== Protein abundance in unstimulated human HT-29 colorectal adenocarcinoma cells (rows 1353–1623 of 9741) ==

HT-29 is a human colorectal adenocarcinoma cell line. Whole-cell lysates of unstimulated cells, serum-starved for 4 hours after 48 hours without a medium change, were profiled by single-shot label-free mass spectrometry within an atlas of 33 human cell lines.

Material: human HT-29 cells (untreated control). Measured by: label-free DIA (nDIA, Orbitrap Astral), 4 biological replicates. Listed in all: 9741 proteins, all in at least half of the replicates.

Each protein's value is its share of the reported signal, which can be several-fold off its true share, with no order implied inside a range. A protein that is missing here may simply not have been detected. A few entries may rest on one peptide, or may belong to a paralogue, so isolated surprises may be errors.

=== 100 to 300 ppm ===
{"gene": "ABCD3", "name": "ATP-binding cassette sub-family D member 3"}
{"gene": "ABHD10", "name": "Palmitoyl-protein thioesterase ABHD10, mitochondrial"}
{"gene": "ACIN1", "name": "Apoptotic chromatin condensation inducer in the nucleus"}
{"gene": "ACO2", "name": "Aconitate hydratase, mitochondrial"}
{"gene": "ACOT7", "name": "Cytosolic acyl coenzyme A thioester hydrolase"}
{"gene": "ACOX1", "name": "Peroxisomal acyl-coenzyme A oxidase 1"}
{"gene": "ACTL6A", "name": "Actin-like protein 6A"}
{"gene": "ACY1", "name": "Aminoacylase-1"}
{"gene": "ADAR", "name": "Double-stranded RNA-specific adenosine deaminase"}
{"gene": "AFG3L2", "name": "Mitochondrial inner membrane m-AAA protease component AFG3L2"}
{"gene": "AGK", "name": "Acylglycerol kinase, mitochondrial"}
{"gene": "ALDH4A1", "name": "Delta-1-pyrroline-5-carboxylate dehydrogenase, mitochondrial"}
{"gene": "ARHGEF1", "name": "Rho guanine nucleotide exchange factor 1"}
{"gene": "ARL2", "name": "ADP-ribosylation factor-like protein 2"}
{"gene": "ARL3", "name": "ADP-ribosylation factor-like protein 3"}
{"gene": "ARPC1A", "name": "Actin-related protein 2/3 complex subunit 1A"}
{"gene": "ARPP19", "name": "cAMP-regulated phosphoprotein 19"}
{"gene": "ASL", "name": "Argininosuccinate lyase"}
{"gene": "ASPH", "name": "Aspartyl/asparaginyl beta-hydroxylase"}
{"gene": "ATXN2L", "name": "Ataxin-2-like protein"}
{"gene": "BAIAP2", "name": "BAR/IMD domain-containing adapter protein 2"}
{"gene": "BAZ1B", "name": "Tyrosine-protein kinase BAZ1B"}
{"gene": "BRK1", "name": "Protein BRICK1"}
{"gene": "C11orf98", "name": "Uncharacterized protein C11orf98"}
{"gene": "CAB39", "name": "Calcium-binding protein 39"}
{"gene": "CAMK2D", "name": "Calcium/calmodulin-dependent protein kinase type II subunit delta"}
{"gene": "CAST", "name": "Calpastatin"}
{"gene": "CCAR1", "name": "Cell division cycle and apoptosis regulator protein 1"}
{"gene": "CIAPIN1", "name": "Anamorsin"}
{"gene": "CISD2", "name": "CDGSH iron-sulfur domain-containing protein 2"}
{"gene": "CKAP5", "name": "Cytoskeleton-associated protein 5"}
{"gene": "CLPTM1L", "name": "Lipid scramblase CLPTM1L"}
{"gene": "CMBL", "name": "Carboxymethylenebutenolidase homolog"}
{"gene": "CNOT1", "name": "CCR4-NOT transcription complex subunit 1"}
{"gene": "CNPY2", "name": "Protein canopy homolog 2"}
{"gene": "COPS4", "name": "COP9 signalosome complex subunit 4"}
{"gene": "CPOX", "name": "Oxygen-dependent coproporphyrinogen-III oxidase, mitochondrial"}
{"gene": "CSDE1", "name": "Cold shock domain-containing protein E1"}
{"gene": "CSTF2", "name": "Cleavage stimulation factor subunit 2"}
{"gene": "CTNNBL1", "name": "Beta-catenin-like protein 1"}
{"gene": "CUTA", "name": "Protein CutA"}
{"gene": "DAZAP1", "name": "DAZ-associated protein 1"}
{"gene": "DDX47", "name": "Probable ATP-dependent RNA helicase DDX47"}
{"gene": "DERL1", "name": "Derlin-1"}
{"gene": "DPY30", "name": "Protein dpy-30 homolog"}
{"gene": "DRG1", "name": "Developmentally-regulated GTP-binding protein 1"}
{"gene": "DUSP3", "name": "Dual specificity protein phosphatase 3"}
{"gene": "DYNC1LI2", "name": "Cytoplasmic dynein 1 light intermediate chain 2"}
{"gene": "EHD1", "name": "EH domain-containing protein 1"}
{"gene": "EIF1B", "name": "Eukaryotic translation initiation factor 1b"}
{"gene": "EIF2A", "name": "Eukaryotic translation initiation factor 2A"}
{"gene": "EIF4G2", "name": "Eukaryotic translation initiation factor 4 gamma 2"}
{"gene": "EIF4G3", "name": "Eukaryotic translation initiation factor 4 gamma 3"}
{"gene": "EPCAM", "name": "Epithelial cell adhesion molecule"}
{"gene": "ERLIN2", "name": "Erlin-2"}
{"gene": "ESYT2", "name": "Extended synaptotagmin-2"}
{"gene": "FAH", "name": "Fumarylacetoacetase"}
{"gene": "FDXR", "name": "NADPH:adrenodoxin oxidoreductase, mitochondrial"}
{"gene": "FIS1", "name": "Mitochondrial fission 1 protein"}
{"gene": "FKBP9", "name": "Peptidyl-prolyl cis-trans isomerase FKBP9"}
{"gene": "FUBP3", "name": "Far upstream element-binding protein 3"}
{"gene": "FXR1", "name": "RNA-binding protein FXR1"}
{"gene": "GALE", "name": "UDP-glucose 4-epimerase"}
{"gene": "GCLC", "name": "Glutamate--cysteine ligase catalytic subunit"}
{"gene": "GDA", "name": "Guanine deaminase"}
{"gene": "GET4", "name": "Golgi to ER traffic protein 4 homolog"}
{"gene": "GFM1", "name": "Elongation factor G, mitochondrial"}
{"gene": "GLG1", "name": "Golgi apparatus protein 1"}
{"gene": "GLYR1", "name": "Cytokine-like nuclear factor N-PAC"}
{"gene": "GMDS", "name": "GDP-mannose 4,6 dehydratase"}
{"gene": "GNPDA1", "name": "Glucosamine-6-phosphate deaminase 1"}
{"gene": "GNPNAT1", "name": "Glucosamine 6-phosphate N-acetyltransferase"}
{"gene": "GPRC5A", "name": "Retinoic acid-induced protein 3"}
{"gene": "HEATR1", "name": "HEAT repeat-containing protein 1"}
{"gene": "HIBCH", "name": "3-hydroxyisobutyryl-CoA hydrolase, mitochondrial"}
{"gene": "HMGCL", "name": "Hydroxymethylglutaryl-CoA lyase, mitochondrial"}
{"gene": "HPCAL1", "name": "Hippocalcin-like protein 1"}
{"gene": "IMP3", "name": "U3 small nucleolar ribonucleoprotein protein IMP3"}
{"gene": "IPO4", "name": "Importin-4"}
{"gene": "ITGA3", "name": "Integrin alpha-3"}
{"gene": "ITGB4", "name": "Integrin beta-4"}
{"gene": "KIF13B", "name": "Kinesin-like protein KIF13B"}
{"gene": "KIF2A", "name": "Kinesin-like protein KIF2A"}
{"gene": "KPNA3", "name": "Importin subunit alpha-4"}
{"gene": "KRR1", "name": "KRR1 small subunit processome component homolog"}
{"gene": "LONP1", "name": "Lon protease homolog, mitochondrial"}
{"gene": "LRRC40", "name": "Leucine-rich repeat-containing protein 40"}
{"gene": "LRRFIP1", "name": "Leucine-rich repeat flightless-interacting protein 1"}
{"gene": "LSM4", "name": "U6 snRNA-associated Sm-like protein LSm4"}
{"gene": "LSM6", "name": "U6 snRNA-associated Sm-like protein LSm6"}
{"gene": "LSS", "name": "Lanosterol synthase"}
{"gene": "LUC7L", "name": "Putative RNA-binding protein Luc7-like 1"}
{"gene": "LYPLA2", "name": "Acyl-protein thioesterase 2"}
{"gene": "MAD2L1", "name": "Mitotic spindle assembly checkpoint protein MAD2A"}
{"gene": "MCCC2", "name": "Methylcrotonoyl-CoA carboxylase beta chain, mitochondrial"}
{"gene": "MESD", "name": "LRP chaperone MESD"}
{"gene": "METAP1", "name": "Methionine aminopeptidase 1"}
{"gene": "MIX23", "name": "Protein MIX23"}
{"gene": "MRPL11", "name": "Large ribosomal subunit protein uL11m"}
{"gene": "MRPL14", "name": "Large ribosomal subunit protein uL14m"}
{"gene": "MRPL19", "name": "Large ribosomal subunit protein bL19m"}
{"gene": "MRPL21", "name": "Large ribosomal subunit protein bL21m"}
{"gene": "MRPL38", "name": "Large ribosomal subunit protein mL38"}
{"gene": "MRPL47", "name": "Large ribosomal subunit protein uL29m"}
{"gene": "MRPS2", "name": "Small ribosomal subunit protein uS2m"}
{"gene": "MSH2", "name": "DNA mismatch repair protein Msh2"}
{"gene": "MSH6", "name": "DNA mismatch repair protein Msh6"}
{"gene": "MYCBP", "name": "c-Myc-binding protein"}
{"gene": "MYG1", "name": "MYG1 exonuclease"}
{"gene": "MYO18A", "name": "Unconventional myosin-XVIIIa"}
{"gene": "MYO6", "name": "Unconventional myosin-VI"}
{"gene": "N4BP1", "name": "NEDD4-binding protein 1"}
{"gene": "NAA15", "name": "N-alpha-acetyltransferase 15, NatA auxiliary subunit"}
{"gene": "NAPRT", "name": "Nicotinate phosphoribosyltransferase"}
{"gene": "NCBP2", "name": "Nuclear cap-binding protein subunit 2"}
{"gene": "NCKAP1", "name": "Nck-associated protein 1"}
{"gene": "NDUFA8", "name": "NADH dehydrogenase [ubiquinone] 1 alpha subcomplex subunit 8"}
{"gene": "NDUFA9", "name": "NADH dehydrogenase [ubiquinone] 1 alpha subcomplex subunit 9, mitochondrial"}
{"gene": "NDUFS2", "name": "NADH dehydrogenase [ubiquinone] iron-sulfur protein 2, mitochondrial"}
{"gene": "NDUFS8", "name": "NADH dehydrogenase [ubiquinone] iron-sulfur protein 8, mitochondrial"}
{"gene": "NDUFV1", "name": "NADH dehydrogenase [ubiquinone] flavoprotein 1, mitochondrial"}
{"gene": "NIPSNAP2", "name": "Protein NipSnap homolog 2"}
{"gene": "NLN", "name": "Neurolysin, mitochondrial"}
{"gene": "NOC2L", "name": "Nucleolar complex protein 2 homolog"}
{"gene": "NOL7", "name": "U3 small nucleolar RNA-associated protein NOL7"}
{"gene": "NPLOC4", "name": "Nuclear protein localization protein 4 homolog"}
{"gene": "NUP153", "name": "Nuclear pore complex protein Nup153"}
{"gene": "NUP205", "name": "Nuclear pore complex protein Nup205"}
{"gene": "NUP98", "name": "Nuclear pore complex protein Nup98-Nup96"}
{"gene": "OGDH", "name": "2-oxoglutarate dehydrogenase complex component E1"}
{"gene": "OGFR", "name": "Opioid growth factor receptor"}
{"gene": "OSBP", "name": "Oxysterol-binding protein 1"}
{"gene": "OSTF1", "name": "Osteoclast-stimulating factor 1"}
{"gene": "P4HA1", "name": "Prolyl 4-hydroxylase subunit alpha-1"}
{"gene": "PAIP1", "name": "Polyadenylate-binding protein-interacting protein 1"}
{"gene": "PAPSS1", "name": "Bifunctional 3'-phosphoadenosine 5'-phosphosulfate synthase 1"}
{"gene": "PARP4", "name": "Protein mono-ADP-ribosyltransferase PARP4"}
{"gene": "PDCD4", "name": "Programmed cell death protein 4"}
{"gene": "PDLIM5", "name": "PDZ and LIM domain protein 5"}
{"gene": "PES1", "name": "Pescadillo homolog"}
{"gene": "PFN3", "name": "Profilin-3"}
{"gene": "PGM1", "name": "Phosphoglucomutase-1"}
{"gene": "PLD3", "name": "5'-3' exonuclease PLD3"}
{"gene": "PMVK", "name": "Phosphomevalonate kinase"}
{"gene": "POF1B", "name": "Protein POF1B"}
{"gene": "POLR2B", "name": "DNA-directed RNA polymerase II subunit RPB2"}
{"gene": "PPID", "name": "Peptidyl-prolyl cis-trans isomerase D"}
{"gene": "PPP3CA", "name": "Protein phosphatase 3 catalytic subunit alpha"}
{"gene": "PREP", "name": "Prolyl endopeptidase"}
{"gene": "PRKAR2A", "name": "cAMP-dependent protein kinase type II-alpha regulatory subunit"}
{"gene": "PRPF31", "name": "U4/U6 small nuclear ribonucleoprotein Prp31"}
{"gene": "PRPF40A", "name": "Pre-mRNA-processing factor 40 homolog A"}
{"gene": "PRRC1", "name": "Protein PRRC1"}
{"gene": "PSAP", "name": "Prosaposin"}
{"gene": "PYM1", "name": "Partner of Y14 and mago"}
{"gene": "RAB25", "name": "Ras-related protein Rab-25"}
{"gene": "RABL6", "name": "Rab-like protein 6"}
{"gene": "RAD50", "name": "DNA repair protein RAD50"}
{"gene": "RBM4B", "name": "RNA-binding protein 4B"}
{"gene": "REEP5", "name": "Receptor expression-enhancing protein 5"}
{"gene": "REXO2", "name": "Oligoribonuclease, mitochondrial"}
{"gene": "RFC2", "name": "Replication factor C subunit 2"}
{"gene": "RO60", "name": "RNA-binding protein RO60"}
{"gene": "ROCK2", "name": "Rho-associated protein kinase 2"}
{"gene": "RPA2", "name": "Replication protein A 32 kDa subunit"}
{"gene": "RPF2", "name": "Ribosome production factor 2 homolog"}
{"gene": "RRM2", "name": "Ribonucleoside-diphosphate reductase subunit M2"}
{"gene": "RRP12", "name": "RRP12-like protein"}
{"gene": "RTN3", "name": "Reticulon-3"}
{"gene": "SACM1L", "name": "Phosphatidylinositol-3-phosphatase SAC1"}
{"gene": "SAMHD1", "name": "Deoxynucleoside triphosphate triphosphohydrolase SAMHD1"}
{"gene": "SAMM50", "name": "Sorting and assembly machinery component 50 homolog"}
{"gene": "SARS2", "name": "Serine--tRNA ligase, mitochondrial"}
{"gene": "SART3", "name": "Spliceosome associated factor 3, U4/U6 recycling protein"}
{"gene": "SCAMP3", "name": "Secretory carrier-associated membrane protein 3"}
{"gene": "SEC23A", "name": "Protein transport protein Sec23A"}
{"gene": "SEPTIN10", "name": "Septin-10"}
{"gene": "SEPTIN8", "name": "Septin-8"}
{"gene": "SERPINB5", "name": "Serpin B5"}
{"gene": "SERPINB8", "name": "Serpin B8"}
{"gene": "SF3A2", "name": "Splicing factor 3A subunit 2"}
{"gene": "SF3B6", "name": "Splicing factor 3B subunit 6"}
{"gene": "SIX5", "name": "Homeobox protein SIX5"}
{"gene": "SLC25A10", "name": "Mitochondrial dicarboxylate carrier"}
{"gene": "SMARCA5", "name": "SWI/SNF-related matrix-associated actin-dependent regulator of chromatin subfamily A member 5"}
{"gene": "SMARCC1", "name": "SWI/SNF complex subunit SMARCC1"}
{"gene": "SMC3", "name": "Structural maintenance of chromosomes protein 3"}
{"gene": "SMU1", "name": "WD40 repeat-containing protein SMU1"}
{"gene": "SNRNP40", "name": "U5 small nuclear ribonucleoprotein 40 kDa protein"}
{"gene": "SNRPGP15", "name": "Putative small nuclear ribonucleoprotein G-like protein 15"}
{"gene": "SNTB1", "name": "Beta-1-syntrophin"}
{"gene": "SNW1", "name": "SNW domain-containing protein 1"}
{"gene": "SNX2", "name": "Sorting nexin-2"}
{"gene": "SOD2", "name": "Superoxide dismutase [Mn], mitochondrial"}
{"gene": "SPCS3", "name": "Signal peptidase complex subunit 3"}
{"gene": "SQSTM1", "name": "Sequestosome-1"}
{"gene": "SRC", "name": "Proto-oncogene tyrosine-protein kinase Src"}
{"gene": "SRP68", "name": "Signal recognition particle subunit SRP68"}
{"gene": "SRPRA", "name": "Signal recognition particle receptor subunit alpha"}
{"gene": "SRRM1", "name": "Serine/arginine repetitive matrix protein 1"}
{"gene": "SRSF11", "name": "Serine/arginine-rich splicing factor 11"}
{"gene": "STIM1", "name": "Stromal interaction molecule 1"}
{"gene": "STT3B", "name": "Dolichyl-diphosphooligosaccharide--protein glycosyltransferase subunit STT3B"}
{"gene": "SUCLG2", "name": "Succinate--CoA ligase [GDP-forming] subunit beta, mitochondrial"}
{"gene": "SUMF2", "name": "Inactive C-alpha-formylglycine-generating enzyme 2"}
{"gene": "TATDN1", "name": "Deoxyribonuclease TATDN1"}
{"gene": "TCERG1", "name": "Transcription elongation regulator 1"}
{"gene": "TESC", "name": "Calcineurin B homologous protein 3"}
{"gene": "TJP1", "name": "Tight junction protein 1"}
{"gene": "TJP2", "name": "Tight junction protein 2"}
{"gene": "TKFC", "name": "Triokinase/FMN cyclase"}
{"gene": "TMEM109", "name": "Voltage-gated monoatomic cation channel TMEM109"}
{"gene": "TMEM33", "name": "Transmembrane protein 33"}
{"gene": "TMX2", "name": "Thioredoxin-related transmembrane protein 2"}
{"gene": "TMX3", "name": "Protein disulfide-isomerase TMX3"}
{"gene": "TNPO3", "name": "Transportin-3"}
{"gene": "TOMM22", "name": "Mitochondrial import receptor subunit TOM22 homolog"}
{"gene": "TOP2B", "name": "DNA topoisomerase 2-beta"}
{"gene": "TPPP3", "name": "Tubulin polymerization-promoting protein family member 3"}
{"gene": "TRIM29", "name": "Tripartite motif-containing protein 29"}
{"gene": "TRIQK", "name": "Triple QxxK/R motif-containing protein"}
{"gene": "TUBA3C/TUBA3D", "name": "Tubulin alpha-3C chain"}
{"gene": "TWF2", "name": "Twinfilin-2"}
{"gene": "TXNRD2", "name": "Thioredoxin reductase 2, mitochondrial"}
{"gene": "UBA3", "name": "NEDD8-activating enzyme E1 catalytic subunit"}
{"gene": "UBE2D3", "name": "Ubiquitin-conjugating enzyme E2 D3"}
{"gene": "UBE2V2", "name": "Ubiquitin-conjugating enzyme E2 variant 2"}
{"gene": "UBQLN4", "name": "Ubiquilin-4"}
{"gene": "UBR4", "name": "E3 ubiquitin-protein ligase UBR4"}
{"gene": "UFL1", "name": "E3 UFM1-protein ligase 1"}
{"gene": "UGGT1", "name": "UDP-glucose:glycoprotein glucosyltransferase 1"}
{"gene": "UROD", "name": "Uroporphyrinogen decarboxylase"}
{"gene": "USP7", "name": "Ubiquitin carboxyl-terminal hydrolase 7"}
{"gene": "VAMP3", "name": "Vesicle-associated membrane protein 3"}
{"gene": "VBP1", "name": "Prefoldin subunit 3"}
{"gene": "VIL1", "name": "Villin-1"}
{"gene": "VPS29", "name": "Vacuolar protein sorting-associated protein 29"}
{"gene": "VRK1", "name": "Serine/threonine-protein kinase VRK1"}
{"gene": "VTA1", "name": "Vacuolar protein sorting-associated protein VTA1 homolog"}
{"gene": "WASHC5", "name": "WASH complex subunit 5"}
{"gene": "WDR12", "name": "Ribosome biogenesis protein WDR12"}
{"gene": "YES1", "name": "Tyrosine-protein kinase Yes"}
{"gene": "YTHDF3", "name": "YTH domain-containing family protein 3"}
{"gene": "ZRANB2", "name": "Zinc finger Ran-binding domain-containing protein 2"}

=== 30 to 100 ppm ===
{"gene": "AGRN", "name": "Agrin"}
{"gene": "AKR1B10", "name": "Aldo-keto reductase family 1 member B10"}
{"gene": "AP3D1", "name": "AP-3 complex subunit delta-1"}
{"gene": "CDC73", "name": "Parafibromin"}
{"gene": "CHCHD2", "name": "Coiled-coil-helix-coiled-coil-helix domain-containing protein 2"}
{"gene": "CHMP3", "name": "Charged multivesicular body protein 3"}
{"gene": "COMMD2", "name": "COMM domain-containing protein 2"}
{"gene": "DCTN2", "name": "Dynactin subunit 2"}
{"gene": "DDX18", "name": "ATP-dependent RNA helicase DDX18"}
{"gene": "DDX46", "name": "Probable ATP-dependent RNA helicase DDX46"}
{"gene": "DNAJC7", "name": "DnaJ homolog subfamily C member 7"}
{"gene": "EMG1", "name": "Ribosomal RNA small subunit methyltransferase NEP1"}
{"gene": "HMGCS1", "name": "Hydroxymethylglutaryl-CoA synthase, cytoplasmic"}
{"gene": "HSPBP1", "name": "Hsp70-binding protein 1"}
{"gene": "LSR", "name": "Lipolysis-stimulated lipoprotein receptor"}
{"gene": "MPST", "name": "3-mercaptopyruvate sulfurtransferase"}
{"gene": "MRE11", "name": "Double-strand break repair protein MRE11"}
{"gene": "MRPL24", "name": "Large ribosomal subunit protein uL24m"}
{"gene": "NCSTN", "name": "Nicastrin"}
{"gene": "NDRG3", "name": "Protein NDRG3"}
{"gene": "OCIAD1", "name": "OCIA domain-containing protein 1"}
{"gene": "PAXBP1", "name": "PAX3- and PAX7-binding protein 1"}
{"gene": "RAB3D", "name": "Ras-related protein Rab-3D"}
{"gene": "SCRIB", "name": "Protein scribble homolog"}
{"gene": "SHMT1", "name": "Serine hydroxymethyltransferase, cytosolic"}
{"gene": "THOC6", "name": "THO complex subunit 6"}
{"gene": "WDR5", "name": "WD repeat-containing protein 5"}